# Chlamydomonas reinhardtii CHLRE_01g028101v5, Uncharacterized protein

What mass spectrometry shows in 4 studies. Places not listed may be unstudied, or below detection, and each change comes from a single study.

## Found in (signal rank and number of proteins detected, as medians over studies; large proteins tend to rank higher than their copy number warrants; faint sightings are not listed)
  cultured cells: rank 2300 of 5300 (3 studies, 1800 to 3600)

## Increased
  very low CO2 (24 h) vs high CO2, in wild type — Chlamydomonas reinhardtii CC-4349 cells grown photoautotrophically — 1.7-fold (n=6)
  very low CO2 (24 h) vs high CO2, in CP12 deletion mutant — Chlamydomonas reinhardtii CC-4349 cells grown photoautotrophically — 1.7-fold (n=6)